Gallus gallus EIF4EBP2, Uncharacterized protein [A0A1L1RKV7]

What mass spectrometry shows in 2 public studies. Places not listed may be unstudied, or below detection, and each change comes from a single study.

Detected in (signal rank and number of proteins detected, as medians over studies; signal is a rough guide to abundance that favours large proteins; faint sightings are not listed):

  brain [no. 4400 of 6300 (1 study)]

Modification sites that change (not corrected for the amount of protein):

  S27+T34+T44 phosphorylation (A0A1L1RKV7): 4 h incubation at 37.8 °C vs diapause, in chicken embryos (blastoderm): 1.7-fold lower (n=3)
  T68 phosphorylation (A0A1L1RKV7): 4 h incubation at 37.8 °C vs diapause, in chicken embryos (blastoderm): 1.5-fold lower (n=3)